== TGOLN2 (Trans-golgi network protein 2), Macaca mulatta ==

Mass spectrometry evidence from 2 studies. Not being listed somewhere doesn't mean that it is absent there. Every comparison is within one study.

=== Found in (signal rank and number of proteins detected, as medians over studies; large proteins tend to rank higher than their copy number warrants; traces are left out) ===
  liver: no. 2000 of 4900 (1 study)
  duodenum: no. 2600 of 5900 (1 study)
  stomach: no. 2900 of 6600 (1 study)
  pituitary gland: no. 3900 of 7200 (1 study)
  thyroid gland: no. 3300 of 5000 (1 study)
  supramarginal gyrus: no. 3700 of 6200 (1 study)
  thymus: no. 4000 of 6800 (1 study)
  hypothalamus: no. 4100 of 6100 (1 study)

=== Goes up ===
  gestation day 110 vs day 85, in albumin-depleted amniotic fluid from pregnant rhesus macaques: 1.8x (n=7)
  gestation day 135 vs day 85, in albumin-depleted amniotic fluid from pregnant rhesus macaques: 2.1x (n=7)